== PDK3 (pyruvate dehydrogenase kinase, isozyme 3), Equus caballus ==

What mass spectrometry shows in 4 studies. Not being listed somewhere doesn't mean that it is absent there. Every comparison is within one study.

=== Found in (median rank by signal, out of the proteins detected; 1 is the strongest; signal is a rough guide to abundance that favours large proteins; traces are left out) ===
right ventricle — no. 680 of 4600 (1 study)
right atrium — no. 1100 of 3900 (2 studies, 530 to 1600)
left ventricle — no. 1200 of 3600 (2 studies, 730 to 1700)
left atrium — no. 1600 of 3100 (3 studies, 610 to 1600)
deep digital flexor tendon — no. 2400 of 3900 (1 study)
superficial digital flexor tendon — no. 2800 of 4600 (1 study)
common digital extensor tendon — no. 2700 of 3800 (1 study)